Title: Rattus norvegicus B2m Beta-2-microglobulin

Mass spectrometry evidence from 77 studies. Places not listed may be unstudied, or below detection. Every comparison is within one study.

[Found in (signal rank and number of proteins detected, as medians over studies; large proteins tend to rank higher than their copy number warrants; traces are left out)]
  urine — #48 of 1900 (1 study)
  blood — #79 of 1400 (1 study)
  cerebrospinal fluid — #61 of 730 (2 studies, 51 to 71)
  dorsal striatum — #21 of 66 (1 study)
  prefrontal cortex — #24 of 64 (1 study)
  hypothalamus — #27 of 77 (1 study)
  amygdala — #34 of 76 (1 study)
  blood plasma — #110 of 670 (2 studies, 75 to 140)
  bronchoalveolar lavage fluid — #93 of 470 (1 study)
  spleen — #270 of 2600 (1 study)
  lung — #380 of 5100 (3 studies, 150 to 500)
  glomerulus — #450 of 6200 (1 study)
  prostate — #370 of 3900 (1 study)
  saliva — #120 of 360 (1 study)
  kidney tubules — #510 of 5900 (1 study)
  thymus — #480 of 3800 (1 study)
  primary hepatocytes — #430 of 2200 (1 study)
  biotube graft — #400 of 1600 (1 study)
  kidney — #640 of 4000 (6 studies, 500 to 1800)
  cultured neuronal cells — #1000 of 6300 (1 study)
  liver — #800 of 3000 (12 studies, middle half 650 to 940)
  skeletal muscle — #780 of 2600 (2 studies, 610 to 940)
  cardiomyocytes — #1100 of 4700 (2 studies, 840 to 1300)
  atrial cardiomyocytes — #1100 of 4400 (1 study)
  heart — #1000 of 4200 (9 studies, middle half 900 to 1200)
  right atrium — #1300 of 5700 (1 study)
  left atrium — #1300 of 5600 (1 study)
  testis — #970 of 3000 (4 studies, 840 to 1100)
  ovary — #880 of 2400 (1 study)
  bone marrow mesenchymal stromal cells — #1600 of 7300 (1 study)
  PC12 cells — #1200 of 3600 (3 studies, 230 to 1300)
  colon — #860 of 1800 (1 study)
  neurointermediate lobe of pituitary — #1800 of 7400 (2 studies, 1500 to 2200)
  NR8383 macrophages — #770 of 1300 (1 study)
  right ventricle — #1600 of 5300 (1 study)
  muscle — #860 of 1400 (1 study)
  spinal cord — #1800 of 6200 (3 studies, 1400 to 2700)
  left ventricle — #1700 of 5400 (1 study)
  heart left ventricle — #1400 of 3300 (3 studies, 890 to 2100)
  cochlea — #1300 of 2000 (1 study)
  cerebral cortex — #1900 of 3900 (1 study)
  submandibular gland — #2100 of 4700 (1 study)
  nucleus accumbens — #1500 of 2300 (2 studies, 31 to 3000)
  INS-1 832/13 cells — #1900 of 3200 (1 study)
  cardiac fibroblasts — #1800 of 2800 (1 study)
  brain — #1900 of 2800 (3 studies, 1800 to 4300)
  R28 cells — #2500 of 4200 (1 study)
  frontal cortex — #2900 of 5800 (2 studies, 1500 to 4300)
  medial prefrontal cortex — #2800 of 4500 (1 study)
  hippocampus — #3400 of 6400 (4 studies, 1700 to 3800)
  NR8383 cells — #3400 of 6000 (1 study)
  INS-1 cells — #3200 of 4600 (1 study)
  INS-1E cells — #5700 of 10000 (1 study)

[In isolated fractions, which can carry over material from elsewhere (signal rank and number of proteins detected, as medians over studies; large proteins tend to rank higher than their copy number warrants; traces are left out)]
  NR8383 cells, culture medium — #3 of 450 (1 study)
  NR8383 macrophages, culture medium — #7 of 540 (1 study)
  C6 cells, culture medium — #15 of 630 (1 study)
  precision-cut lung slices, culture medium — #14 of 220 (1 study)
  primary hepatocytes, culture medium — #80 of 720 (1 study)
  cultured neuronal cells, culture medium — #220 of 2900 (1 study)
  PC12 cells, culture medium — #160 of 1600 (2 studies, 120 to 200)
  spleen, extracellular matrix extract — #110 of 480 (1 study)
  urine, extracellular vesicles — #120 of 410 (1 study)
  liver, microsomes — #920 of 5400 (1 study)
  L6 myoblasts, membranes — #1800 of 6200 (1 study)

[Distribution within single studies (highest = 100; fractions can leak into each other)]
  spleen 100, lung 72, liver 54, kidney 52, down to brain 6
  lung 100, kidney 42, skeletal muscle 25, testis 12
  fractions of INS-1E cells: nucleus 100, membranes 55, whole 34

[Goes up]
  right cerebral cortex of adult rats; MCAO with 7 days reperfusion vs sham: 4.5-fold (n=4)
  right cerebral cortex of adult rats; MCAO with 14 days reperfusion vs sham: 4.4-fold (n=4)
  left ventricular myocardium of adult male Sprague-Dawley rats; 4 h after 13.5 min ischemia-reperfusion vs early time point, without preconditioning: 1.3-fold (n=8)
  hippocampus of young (1.5-month-old) male rats; NHE6 knockout vs wild type: 1.9-fold (n=7)
  hippocampus of 8.5-month-old male rats; NHE6 knockout vs wild type: 2-fold (n=7)
  liver of male Sprague-Dawley rats; pork protein diet vs casein diet: 2.4-fold (n=10)
  neonatal rat ventricular myocytes in culture; Tbx18 transduction vs GFP transduction: 2-fold (n=5)
  rat alveolar macrophage NR8383 cells; iE-DAP (24 h) vs untreated: 1.8-fold (n=4)
  secreted proteins in the culture medium of rat PC12 cells; VAMP7 knockout vs wild type: 4.9-fold (n=3)
  rat PC12 cells (total cell lysate); ATG5 knockout vs wild type: 2.3-fold (n=3)
  spinal cord of adult Sprague-Dawley rats; cryoapplication spinal cord injury site vs intact (15 h): 1.9-fold (n=2)

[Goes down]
  angiotumoroids of primary rat breast tumor cells co-cultured with adipose-derived microvascular fragments in low-attachment culture vs spheroids of rat adipose-derived microvascular fragments grown in low-attachment culture; angiotumoroid (tumor cells plus microvascular fragments) vs microvascular fragment spheroid: 1.6-fold (n=4)
  membrane-enriched fraction of rat L6 myoblast cell line differentiated into myotubes; 7-day myotubes vs undifferentiated myoblasts: 1.3-fold (n=3)
  rat alveolar macrophage NR8383 cells; iE-DAP with CDX vs iE-DAP alone: 2.2-fold (n=4)

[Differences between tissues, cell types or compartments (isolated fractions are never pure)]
  Rattus norvegicus; brain vs liver: 4.4-fold lower (n=3)
  Rattus norvegicus; cardiac fibroblasts vs cardiomyocytes: 2.2-fold higher (n=3)
  Rattus norvegicus INS-1E cells; nucleus vs total lysate: 2.8-fold higher (n=3)
  Rattus norvegicus; liver vs brain: 7.7-fold higher (n=8, technical repeats)
  Rattus norvegicus; lung vs kidney: 2.1-fold higher (n=4)
  Rattus norvegicus; skeletal muscle vs liver, both fresh frozen: 2.5-fold lower (n=4)
  Rattus norvegicus; leg muscle vs kidney: 1.5-fold lower (n=4)
  Rattus norvegicus; testis vs liver, both fresh frozen: 2.7-fold lower (n=4)
  Rattus norvegicus; testis vs kidney: 3.3-fold lower (n=4)